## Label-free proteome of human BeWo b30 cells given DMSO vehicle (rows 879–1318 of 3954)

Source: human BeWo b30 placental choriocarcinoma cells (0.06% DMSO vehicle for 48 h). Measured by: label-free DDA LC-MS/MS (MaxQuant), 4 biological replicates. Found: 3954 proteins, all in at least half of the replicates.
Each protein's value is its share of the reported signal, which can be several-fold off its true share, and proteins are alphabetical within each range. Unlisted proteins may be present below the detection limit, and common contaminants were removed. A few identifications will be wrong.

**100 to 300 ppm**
ABCF1 – ATP-binding cassette sub-family F member 1
ABHD11 – sn-1-specific diacylglycerol lipase ABHD11
ACAT1 – Acetyl-CoA acetyltransferase, mitochondrial
ACTA1 – Actin, alpha skeletal muscle
ACY1 – Aminoacylase-1
ADH5 – Alcohol dehydrogenase class-3
ADK – Adenosine kinase
AFDN – Afadin
AIMP2 – Aminoacyl tRNA synthase complex-interacting multifunctional protein 2
AK6 – Adenylate kinase isoenzyme 6
AKAP12 – A-kinase anchor protein 12
AKAP8 – A-kinase anchor protein 8
APEH – Acylamino-acid-releasing enzyme
ARCN1 – Coatomer subunit delta
ARFGAP2 – ADP-ribosylation factor GTPase-activating protein 2
ARPC3 – Actin-related protein 2/3 complex subunit 3
ATP2A2 – Sarcoplasmic/endoplasmic reticulum calcium ATPase 2
ATP5ME – ATP synthase F(0) complex subunit e, mitochondrial
ATP5PO – ATP synthase peripheral stalk subunit OSCP, mitochondrial
ATXN10 – Ataxin-10
B2M
BAX – Apoptosis regulator BAX
BAZ1B – Tyrosine-protein kinase BAZ1B
BCAT1 – Branched-chain-amino-acid aminotransferase, cytosolic
BRD4 – Bromodomain-containing protein 4
C11orf54 – Ester hydrolase C11orf54
C9orf78 – Splicing factor C9orf78
CA2
CAPNS1 – Calpain small subunit 1
CBX5 – Chromobox protein homolog 5
CCS – Copper chaperone for superoxide dismutase
CD99 – CD99 antigen
CEP85 – Centrosomal protein of 85 kDa
CETN2 – Centrin-2
CHMP5 – Charged multivesicular body protein 5
CISD2 – CDGSH iron-sulfur domain-containing protein 2
CLNS1A – Methylosome subunit pICln
CNPY3 – Protein canopy homolog 3
COLGALT1 – Procollagen galactosyltransferase 1
COPA – Coatomer subunit alpha
COPB1 – Coatomer subunit beta
COX7C – Cytochrome c oxidase subunit 7C, mitochondrial
CPVL – Probable serine carboxypeptidase CPVL
CREB1 – Cyclic AMP-responsive element-binding protein 1
CS – Citrate synthase, mitochondrial
CSDE1 – Cold shock domain-containing protein E1
CTSB – Cathepsin B
CWC27 – Spliceosome-associated protein CWC27 homolog
CZIB – CXXC motif containing zinc binding protein
DCP1A – mRNA-decapping enzyme 1A
DENR – Density-regulated protein
DIAPH1 – Protein diaphanous homolog 1
DIDO1 – Death-inducer obliterator 1
DNAJB1 – DnaJ homolog subfamily B member 1
DNAJC2 – DnaJ homolog subfamily C member 2
DNM1L – Dynamin-1-like protein
DNMT3B – DNA (cytosine-5)-methyltransferase 3B
DPY30 – Protein dpy-30 homolog
DYNC1I2 – Cytoplasmic dynein 1 intermediate chain 2
DYNC1LI1 – Cytoplasmic dynein 1 light intermediate chain 1
ECI1 – Enoyl-CoA delta isomerase 1, mitochondrial
EDC4 – Enhancer of mRNA-decapping protein 4
EIF1AX – Eukaryotic translation initiation factor 1A, X-chromosomal
EIF2S1 – Eukaryotic translation initiation factor 2 subunit 1
EIF3C – Eukaryotic translation initiation factor 3 subunit C
EIF3L – Eukaryotic translation initiation factor 3 subunit L
EIF3M – Eukaryotic translation initiation factor 3 subunit M
ENG – Endoglin
ENY2 – Transcription and mRNA export factor ENY2
EPS8L2 – Epidermal growth factor receptor kinase substrate 8-like protein 2
ERO1A – ERO1-like protein alpha
ESD – S-formylglutathione hydrolase
ETFB – Electron transfer flavoprotein subunit beta
FAM136A – Protein FAM136A
FAM3C – Protein FAM3C
FAM50A – Protein FAM50A
FNBP1L – Formin-binding protein 1-like
FSIP2 – Fibrous sheath-interacting protein 2
FXN – Frataxin, mitochondrial
G3BP2 – Ras GTPase-activating protein-binding protein 2
GART – Trifunctional purine biosynthetic protein adenosine-3
GATAD2A – Transcriptional repressor p66-alpha
GCC2 – GRIP and coiled-coil domain-containing protein 2
GET3 – ATPase GET3
GFPT1 – Glutamine--fructose-6-phosphate aminotransferase [isomerizing] 1
GID8 – Glucose-induced degradation protein 8 homolog
GINS3 – DNA replication complex GINS protein PSF3
GOLGA3 – Golgin subfamily A member 3
GPKOW – G-patch domain and KOW motifs-containing protein
GRHL1 – Grainyhead-like protein 1 homolog
GRHPR – Glyoxylate reductase/hydroxypyruvate reductase
GRIPAP1 – GRIP1-associated protein 1
GTF2F2 – General transcription factor IIF subunit 2
HADHA – Trifunctional enzyme subunit alpha, mitochondrial
HEXIM1 – Protein HEXIM1
HIBADH – 3-hydroxyisobutyrate dehydrogenase, mitochondrial
HINT2 – Adenosine 5'-monophosphoramidase HINT2
HLA-C – HLA class I histocompatibility antigen, C alpha chain
HNRNPH2 – Heterogeneous nuclear ribonucleoprotein H2
HSD17B10 – 3-hydroxyacyl-CoA dehydrogenase type-2
HTATSF1 – 17S U2 SnRNP complex component HTATSF1
HUWE1 – E3 ubiquitin-protein ligase HUWE1
HYPK – Huntingtin-interacting protein K
IARS2 – Isoleucine--tRNA ligase, mitochondrial
IGF2R – Cation-independent mannose-6-phosphate receptor
IPO5 – Importin-5
IRF2BPL – Probable E3 ubiquitin-protein ligase IRF2BPL
IRGQ – Immunity-related GTPase family Q protein
ISCU – Iron-sulfur cluster assembly enzyme ISCU
KANK4 – KN motif and ankyrin repeat domain-containing protein 4
LAD1 – Ladinin-1
LAMP1 – Lysosome-associated membrane glycoprotein 1
LAMTOR5 – Ragulator complex protein LAMTOR5
LARP4 – La-related protein 4
LARS1 – Leucine--tRNA ligase, cytoplasmic
LIN7C – Protein lin-7 homolog C
LONP1 – Lon protease homolog, mitochondrial
LSM2 – U6 snRNA-associated Sm-like protein LSm2
LSM4 – U6 snRNA-associated Sm-like protein LSm4
LSM7 – U6 snRNA-associated Sm-like protein LSm7
LUZP1 – Leucine zipper protein 1
LYRM7 – Complex III assembly factor LYRM7
MACROH2A1 – Core histone macro-H2A.1
MAT2A – S-adenosylmethionine synthase isoform type-2
MAT2B – Methionine adenosyltransferase 2 subunit beta
MCRIP1 – Mapk-regulated corepressor-interacting protein 1
MFAP1 – Microfibrillar-associated protein 1
MIX23 – Protein MIX23
MRPL1 – Large ribosomal subunit protein uL1m
MRPL17 – Large ribosomal subunit protein bL17m
MRPL41 – Large ribosomal subunit protein mL41
MRPL46 – Large ribosomal subunit protein mL46
MRPS31 – Small ribosomal subunit protein mS31
MTAP – S-methyl-5'-thioadenosine phosphorylase
MYCBP – c-Myc-binding protein
NAA10 – N-alpha-acetyltransferase 10
NANS – N-acetylneuraminate-9-phosphate synthase
NAPG – Gamma-soluble NSF attachment protein
NARS1 – Asparagine--tRNA ligase, cytoplasmic
NAXE – NAD(P)H-hydrate epimerase
NDUFA8 – NADH dehydrogenase [ubiquinone] 1 alpha subcomplex subunit 8
NDUFS4 – NADH dehydrogenase [ubiquinone] iron-sulfur protein 4, mitochondrial
NDUFS6 – NADH dehydrogenase [ubiquinone] iron-sulfur protein 6, mitochondrial
NDUFV2 – NADH dehydrogenase [ubiquinone] flavoprotein 2, mitochondrial
NECTIN2 – Nectin-2
NEDD8
NELFE – Negative elongation factor E
NFU1 – NFU1 iron-sulfur cluster scaffold homolog, mitochondrial
NIFK – MKI67 FHA domain-interacting nucleolar phosphoprotein
NLN – Neurolysin, mitochondrial
NOP58 – Nucleolar protein 58
NPC2 – NPC intracellular cholesterol transporter 2
NPM3 – Nucleoplasmin-3
NPTN – Neuroplastin
NUDCD2 – NudC domain-containing protein 2
NUDT21 – Cleavage and polyadenylation specificity factor subunit 5
OAT – Ornithine aminotransferase, mitochondrial
P4HA2 – Prolyl 4-hydroxylase subunit alpha-2
PACSIN2 – Protein kinase C and casein kinase substrate in neurons protein 2
PACSIN3 – Protein kinase C and casein kinase substrate in neurons protein 3
PAF1 – RNA polymerase II-associated factor 1 homolog
PBXIP1 – Pre-B-cell leukemia transcription factor-interacting protein 1
PDHA1 – Pyruvate dehydrogenase E1 component subunit alpha, somatic form, mitochondrial
PDLIM7 – PDZ and LIM domain protein 7
PDXDC1 – Pyridoxal-dependent decarboxylase domain-containing protein 1
PEA15 – Astrocytic phosphoprotein PEA-15
PFDN1 – Prefoldin subunit 1
PGRMC2 – Membrane-associated progesterone receptor component 2
PHB2 – Prohibitin-2
PIH1D1 – PIH1 domain-containing protein 1
PIN1 – Peptidyl-prolyl cis-trans isomerase NIMA-interacting 1
PKP3 – Plakophilin-3
PNP – Purine nucleoside phosphorylase
POFUT1 – GDP-fucose protein O-fucosyltransferase 1
POLR1C – DNA-directed RNA polymerases I and III subunit RPAC1
POLR1G – DNA-directed RNA polymerase I subunit RPA34
POLR2C – DNA-directed RNA polymerase II subunit RPB3
POLR2I – DNA-directed RNA polymerase II subunit RPB9
PON2 – Serum paraoxonase/arylesterase 2
PPID – Peptidyl-prolyl cis-trans isomerase D
PPP1R13L – RelA-associated inhibitor
PPP1R7 – Protein phosphatase 1 regulatory subunit 7
PPT1 – Palmitoyl-protein thioesterase 1
PRKAR2A – cAMP-dependent protein kinase type II-alpha regulatory subunit
PRKDC – DNA-dependent protein kinase catalytic subunit
PRPF19 – Pre-mRNA-processing factor 19
PRRC2B – Protein PRRC2B
PRSS8 – Prostasin
PSMA2 – Proteasome subunit alpha type-2
PSMA4 – Proteasome subunit alpha type-4
PSMC5 – 26S proteasome regulatory subunit 8
PSMD14 – 26S proteasome non-ATPase regulatory subunit 14
PTGES2 – Prostaglandin E synthase 2
PTMS – Parathymosin
PTRHD1 – Putative peptidyl-tRNA hydrolase PTRHD1
PWP1 – Periodic tryptophan protein 1 homolog
RAB14 – Ras-related protein Rab-14
RAE1 – mRNA export factor RAE1
RALY – RNA-binding protein Raly
RARS1 – Arginine--tRNA ligase, cytoplasmic
RBM10 – RNA-binding protein 10
RBM12 – RNA-binding protein 12
RBM17 – Splicing factor 45
RCOR1 – REST corepressor 1
RDX – Radixin
RFC4 – Replication factor C subunit 4
RNPEP – Aminopeptidase B
RPA3 – Replication protein A 14 kDa subunit
RPAP3 – RNA polymerase II-associated protein 3
RPL10 – Large ribosomal subunit protein uL16
RPL13 – Large ribosomal subunit protein eL13
RPL15 – Large ribosomal subunit protein eL15
RPL23 – Large ribosomal subunit protein uL14
RPL24 – Large ribosomal subunit protein eL24
RPL27A – Large ribosomal subunit protein uL15
RPL29 – Large ribosomal subunit protein eL29
RPL8 – Large ribosomal subunit protein uL2
RPL9 – Large ribosomal subunit protein uL6
RPRD1B – Regulation of nuclear pre-mRNA domain-containing protein 1B
RPS11 – Small ribosomal subunit protein uS17
RPS15A – Small ribosomal subunit protein uS8
RPS29 – Small ribosomal subunit protein uS14
RPS6 – Small ribosomal subunit protein eS6
RPS9 – Small ribosomal subunit protein uS4
RTN4 – Reticulon-4
RWDD1 – RWD domain-containing protein 1
S100A13 – Protein S100-A13
SDF2L1 – Stromal cell-derived factor 2-like protein 1
SEC31A – Protein transport protein Sec31A
SEC61B – Protein transport protein Sec61 subunit beta
SEPTIN11 – Septin-11
SF3A2 – Splicing factor 3A subunit 2
SFXN1 – Sideroflexin-1
SLC1A5 – Neutral amino acid transporter B(0)
SLC25A24 – Mitochondrial adenyl nucleotide antiporter SLC25A24
SMARCE1 – SWI/SNF-related matrix-associated actin-dependent regulator of chromatin subfamily E member 1
SMPDL3B – Acid sphingomyelinase-like phosphodiesterase 3b
SMTN – Smoothelin
SNRPA – U1 small nuclear ribonucleoprotein A
SNRPF – Small nuclear ribonucleoprotein F
SNRPG – Small nuclear ribonucleoprotein G
SNX3 – Sorting nexin-3
SNX6 – Sorting nexin-6
SPAG7 – Sperm-associated antigen 7
SREK1 – Splicing regulatory glutamine/lysine-rich protein 1
SRP54 – Signal recognition particle subunit SRP54
SSR1 – Translocon-associated protein subunit alpha
STAM – Signal transducing adapter molecule 1
STX6 – Syntaxin-6
STX7 – Syntaxin-7
SUCLG1 – Succinate--CoA ligase [ADP/GDP-forming] subunit alpha, mitochondrial
SUCLG2 – Succinate--CoA ligase [GDP-forming] subunit beta, mitochondrial
SUGP1 – SURP and G-patch domain-containing protein 1
SUGP2 – SURP and G-patch domain-containing protein 2
SWAP70 – Switch-associated protein 70
SYNE2 – Nesprin-2
TAGLN – Transgelin
TARS1 – Threonine--tRNA ligase 1, cytoplasmic
TCEA1 – Transcription elongation factor A protein 1
THOC3 – THO complex subunit 3
TIGAR – Fructose-2,6-bisphosphatase TIGAR
TIMM13 – Mitochondrial import inner membrane translocase subunit Tim13
TMA16 – Translation machinery-associated protein 16
TMED2 – Transmembrane emp24 domain-containing protein 2
TMED4 – Transmembrane emp24 domain-containing protein 4
TOMM5 – Mitochondrial import receptor subunit TOM5 homolog
TOMM70 – Mitochondrial import receptor subunit TOM70
TP53BP1 – TP53-binding protein 1
TTC1 – Tetratricopeptide repeat protein 1
TXLNA – Alpha-taxilin
TXNDC17 – Thioredoxin domain-containing protein 17
TXNRD1 – Thioredoxin reductase 1, cytoplasmic
UBE2C
UBE2D3 – Ubiquitin-conjugating enzyme E2 D3
UBE2M – NEDD8-conjugating enzyme Ubc12
UBE2S – Ubiquitin-conjugating enzyme E2 S
UBE2T – Ubiquitin-conjugating enzyme E2 T
UBL4A – Ubiquitin-like protein 4A
UBTF – Nucleolar transcription factor 1
UFC1 – Ubiquitin-fold modifier-conjugating enzyme 1
UPF1 – Regulator of nonsense transcripts 1
UQCRB – Cytochrome b-c1 complex subunit 7
VAMP3 – Vesicle-associated membrane protein 3
WDR1 – WD repeat-containing protein 1
WDR77 – Methylosome protein WDR77
XAGE2 – X antigen family member 2
XPO1 – Exportin-1
ZFR – Zinc finger RNA-binding protein
ZNF638 – Zinc finger protein 638
ZPR1 – Zinc finger protein ZPR1

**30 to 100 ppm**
AKR1A1 – Aldo-keto reductase family 1 member A1
ANXA7 – Annexin A7
ARFIP1 – Arfaptin-1
ARHGAP1 – Rho GTPase-activating protein 1
ARL3 – ADP-ribosylation factor-like protein 3
ARPC5L – Actin-related protein 2/3 complex subunit 5-like protein
ATP6V1G1 – V-type proton ATPase subunit G 1
BAIAP2L1 – BAR/IMD domain-containing adapter protein 2-like 1
BCL2L13 – Bcl-2-like protein 13
BLVRB – Flavin reductase (NADPH)
BZW1 – eIF5-mimic protein 2
C1orf198 – Uncharacterized protein C1orf198
CAPG – Macrophage-capping protein
CCAR1 – Cell division cycle and apoptosis regulator protein 1
CCDC6 – Coiled-coil domain-containing protein 6
CD2BP2 – CD2 antigen cytoplasmic tail-binding protein 2
CHORDC1 – Cysteine and histidine-rich domain-containing protein 1
CHP1 – Calcineurin B homologous protein 1
CIAO2B – Cytosolic iron-sulfur assembly component 2B
CKAP5 – Cytoskeleton-associated protein 5
CNGB1 – Cyclic nucleotide-gated channel beta-1
COA7 – Cytochrome c oxidase assembly factor 7
COPS2 – COP9 signalosome complex subunit 2
CORO1C – Coronin-1C
COX6C – Cytochrome c oxidase subunit 6C
CPOX – Oxygen-dependent coproporphyrinogen-III oxidase, mitochondrial
CTPS1 – CTP synthase 1
CTSZ – Cathepsin Z
DDB1 – DNA damage-binding protein 1
DDX42 – ATP-dependent RNA helicase DDX42
DKC1 – H/ACA ribonucleoprotein complex subunit DKC1
DLAT – Dihydrolipoyllysine-residue acetyltransferase component of pyruvate dehydrogenase complex, mitochondrial
DLGAP5 – Disks large-associated protein 5
EIF2S3 – Eukaryotic translation initiation factor 2 subunit 3
EIF3K – Eukaryotic translation initiation factor 3 subunit K
EMC7 – Endoplasmic reticulum membrane protein complex subunit 7
EML4 – Echinoderm microtubule-associated protein-like 4
FBN2 – Fibrillin-2
FDPS – Farnesyl pyrophosphate synthase
FKBP9 – Peptidyl-prolyl cis-trans isomerase FKBP9
FTH1 – Ferritin heavy chain
GNB1 – Guanine nucleotide-binding protein G(I)/G(S)/G(T) subunit beta-1
GNL2 – Nucleolar GTP-binding protein 2
GOLGA5 – Golgin subfamily A member 5
GOLM1 – Golgi membrane protein 1
GON7 – EKC/KEOPS complex subunit GON7
GSE1 – Genetic suppressor element 1
GTSF1 – Gametocyte-specific factor 1
H2AC21 – Histone H2A type 2-B
HDHD5 – Haloacid dehalogenase-like hydrolase domain-containing 5
IDI1 – Isopentenyl-diphosphate Delta-isomerase 1
ISOC1 – Isochorismatase domain-containing protein 1
ISY1 – Pre-mRNA-splicing factor ISY1 homolog
ITGA5 – Integrin alpha-5
ITGAV – Integrin alpha-V
IWS1 – Protein IWS1 homolog
KIF2C – Kinesin-like protein KIF2C
LAMA1 – Laminin subunit alpha-1
LAMTOR1 – Ragulator complex protein LAMTOR1
LEO1 – RNA polymerase-associated protein LEO1
LGALS1 – Galectin-1
LRRC47 – Leucine-rich repeat-containing protein 47
LSM3 – U6 snRNA-associated Sm-like protein LSm3
MARS1 – Methionine--tRNA ligase, cytoplasmic
MCM6 – DNA replication licensing factor MCM6
MNAT1 – CDK-activating kinase assembly factor MAT1
MRPL40 – Large ribosomal subunit protein mL40
MRPL49 – Large ribosomal subunit protein mL49
MRPS22 – Small ribosomal subunit protein mS22
MRPS23 – Small ribosomal subunit protein mS23
MRPS25 – Small ribosomal subunit protein mS25
MTHFD1L – Monofunctional C1-tetrahydrofolate synthase, mitochondrial
MYL9 – Myosin regulatory light polypeptide 9
NCSTN – Nicastrin
NDUFS3 – NADH dehydrogenase [ubiquinone] iron-sulfur protein 3, mitochondrial
NECTIN1 – Nectin-1
NELFA – Negative elongation factor A
NHP2 – H/ACA ribonucleoprotein complex subunit 2
NOSIP – Nitric oxide synthase-interacting protein
NUP93 – Nuclear pore complex protein Nup93
OXSR1 – Serine/threonine-protein kinase OSR1
PARVA – Alpha-parvin
PCDHA7 – Protocadherin alpha-7
PFDN4 – Prefoldin subunit 4
PFKP – ATP-dependent 6-phosphofructokinase, platelet type
PHF5A – PHD finger-like domain-containing protein 5A
PLPBP – Pyridoxal phosphate homeostasis protein
PNISR – Arginine/serine-rich protein PNISR
POLDIP3 – Polymerase delta-interacting protein 3
POLR1D – DNA-directed RNA polymerases I and III subunit RPAC2
PPIL1 – Peptidyl-prolyl cis-trans isomerase-like 1
PPL – Periplakin
PPM1B – Protein phosphatase 1B
PPP2CB – Serine/threonine-protein phosphatase 2A catalytic subunit beta isoform
PPP4R2 – Serine/threonine-protein phosphatase 4 regulatory subunit 2
PPP6R3 – Serine/threonine-protein phosphatase 6 regulatory subunit 3
PRKRA – Interferon-inducible double-stranded RNA-dependent protein kinase activator A
PRPF3 – U4/U6 small nuclear ribonucleoprotein Prp3
PRPF4 – U4/U6 small nuclear ribonucleoprotein Prp4
PSMB6 – Proteasome subunit beta type-6
PSMD10 – 26S proteasome non-ATPase regulatory subunit 10
PSME3IP1 – PSME3-interacting protein
Q6ZSR9 – Uncharacterized protein FLJ45252
RAB10 – Ras-related protein Rab-10
RAC1 – Ras-related C3 botulinum toxin substrate 1
RALA – Ras-related protein Ral-A
RAP2C – Ras-related protein Rap-2c
RBMS1 – RNA-binding motif, single-stranded-interacting protein 1
RPL14 – Large ribosomal subunit protein eL14
RPL18 – Large ribosomal subunit protein eL18
RPL27 – Large ribosomal subunit protein eL27
RPS16 – Small ribosomal subunit protein uS9
SAR1A – Small COPII coat GTPase SAR1A
SDF4 – 45 kDa calcium-binding protein
SEC22B – Vesicle-trafficking protein SEC22b
SF3B5 – Splicing factor 3B subunit 5
SF3B6 – Splicing factor 3B subunit 6
SH3PXD2B – SH3 and PX domain-containing protein 2B
SLC25A5 – ADP/ATP translocase 2
SLC30A1 – Proton-coupled zinc antiporter SLC30A1
SLC7A5 – Large neutral amino acids transporter small subunit 1
SMC1A – Structural maintenance of chromosomes protein 1A
SMC3 – Structural maintenance of chromosomes protein 3
SNRNP40 – U5 small nuclear ribonucleoprotein 40 kDa protein
SORT1 – Sortilin
SPECC1 – Cytospin-B
SRP19 – Signal recognition particle 19 kDa protein
STK26 – Serine/threonine-protein kinase 26
TACSTD2 – Tumor-associated calcium signal transducer 2
THUMPD1 – THUMP domain-containing protein 1
TIMM10 – Mitochondrial import inner membrane translocase subunit Tim10
TNPO1 – Transportin-1
TOMM22 – Mitochondrial import receptor subunit TOM22 homolog
TOMM40 – Mitochondrial import receptor subunit TOM40 homolog
TPD52L1 – Tumor protein D53
TRIR – Telomerase RNA component interacting RNase
TTLL12 – Tubulin--tyrosine ligase-like protein 12
UBA2 – SUMO-activating enzyme subunit 2
UBE2A – Ubiquitin-conjugating enzyme E2 A
UBXN1 – UBX domain-containing protein 1
UBXN7 – UBX domain-containing protein 7
UCHL5 – Ubiquitin carboxyl-terminal hydrolase isozyme L5
USP10 – Ubiquitin carboxyl-terminal hydrolase 10
UTP20 – Small subunit processome component 20 homolog
VASP – Vasodilator-stimulated phosphoprotein
VTA1 – Vacuolar protein sorting-associated protein VTA1 homolog
WDR12 – Ribosome biogenesis protein WDR12
ZC3H18 – Zinc finger CCCH domain-containing protein 18
ZC3H4 – Zinc finger CCCH domain-containing protein 4
ZC3HAV1 – Zinc finger CCCH-type antiviral protein 1